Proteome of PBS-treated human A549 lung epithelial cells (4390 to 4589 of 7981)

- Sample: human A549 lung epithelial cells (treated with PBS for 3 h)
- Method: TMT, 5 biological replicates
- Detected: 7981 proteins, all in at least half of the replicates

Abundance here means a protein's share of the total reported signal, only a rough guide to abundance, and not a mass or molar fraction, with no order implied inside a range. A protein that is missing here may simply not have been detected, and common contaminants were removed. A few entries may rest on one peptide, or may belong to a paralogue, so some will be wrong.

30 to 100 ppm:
A0A962; A8K7R0; A9UJX4; ABCB6; ACD; ACP2; ACSF2; ACSM3; ALG1; ALKBH1; APC.
APOOL; ARL2BP; ATP6V0A2; ATP6V1G1; ATR; B1AK33; B2RNV3; B3KUI7; B4DKH8; B4DLW0; B4DVN8.
B9DI75; BABAM2; BACH1; BCHE; BCL7B; BDH2; BLTP3B; BPGM; BRCC3; C8orf33; CCDC134.
CCDC97; CCNB2; CCNYL1; CCZ1B; CD99L2; CDKAL1; CHDH; CHID1; CHMP6; CISD1; CLP1.
CPEB4; CRYBG3; CSPP1; CYP1B1; CYP2S1; DAP; DHTKD1; DHX33; DNASE2; DPAGT1; E9PDD5.
ELL; EMC10; EPHB2; EREG; ERICH1; ETNK1; FADS1; FASTKD5; FBXO11; FN3KRP; GABPB1.
GDPD1; GFOD2; GGCX; GOSR1; GOSR2; GPAT3; GTPBP6; HAUS2; HDHD2; HIPK2; HJURP.
hsa:1350; hsa:27429; hsa:54834; hsa:594; hsa:79814; hsa:84930; hsa:8601; HSD17B8; ICE2; ID1; IFT25.
IRF2; KCTD1; KHDC4; KXD1; LAMP2; LEMD2; LGALS3BP; LIN54; LPGAT1; LRP6; LSM3.
MAN1B1; MAP1A; MAP4K4; MAPK3; MBOAT7; MEAK7; MED17; MED21; MED23; MICU2; MOCS3.
MRFAP1; MRPL27; MRPL52; MYCBP2; MYO10; MYO19; NAA20; NBDY; NDC1; NDUFA13; NOTCH3.
NUDT16L1; OBSL1; OCLN; ORC3; OSBPL3; PAFAH1B2; PCBD2; PCYT2; PDCD10; PDPK1; PHF10.
PIK3R2; PIP5K1A; PLCD3; PLEKHA2; PMS2; PRKCD; PRKCI; PRMT7; PUS7L; PVR; RABGGTB.
RALGAPA1; RAP1A; RB1; REEP3; REEP4; RHOF; RLIG1; RP9; RPE; RTN4RL2; SCD.
SCO1; SEMA3C; SEPTIN6; SLC16A1; SLC29A1; SLC38A10; SMAP2; SMG1; SMIM20; SNX17; SNX27.
SPG21; SPRYD7; STRIP1; STX7; STXBP1; SUMO1; TAOK2; TAX1BP3; TBC1D17; TBCC; TBCEL.
TENM3; THAP4; THTPA; TMEM126A; TOMM20; TONSL; TOR1B; TRIM32; TSPO; TTI1; TUSC3.
UQCC6; USF1; VEZT; VIPAS39; VPS18; VPS72; WRN; XRN1; YRDC; ZFC3H1; ZFPL1.
ZNF787; ZNHIT2.